# Gm49416 (Predicted gene, 49416), Mus musculus

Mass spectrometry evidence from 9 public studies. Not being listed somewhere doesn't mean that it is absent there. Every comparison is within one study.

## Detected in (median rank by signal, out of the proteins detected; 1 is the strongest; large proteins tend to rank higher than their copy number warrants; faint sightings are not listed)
• pluripotent stem cells; no. 1100 of 7000 (1 study)
• neural progenitor cells; no. 1400 of 6300 (1 study)
• IMG microglial cells; no. 3700 of 7700 (2 studies, 2700 to 4700)
• lung; no. 4000 of 7900 (1 study)
• microglia; no. 3400 of 5800 (2 studies, 3300 to 3600)
• intestine; no. 5500 of 8000 (1 study)

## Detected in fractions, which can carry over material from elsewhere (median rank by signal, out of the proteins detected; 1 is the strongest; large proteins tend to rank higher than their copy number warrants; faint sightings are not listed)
• pluripotent stem cells, chromatin; no. 670 of 5600 (1 study)

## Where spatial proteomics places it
• nucleus; liver

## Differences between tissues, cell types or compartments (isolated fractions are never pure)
• kidney vs liver, ZT4 [Mus musculus nuclear extract]: 1.6x higher (n=3)
• kidney vs liver, ZT7 [Mus musculus nuclear extract]: 2.7x higher (n=3)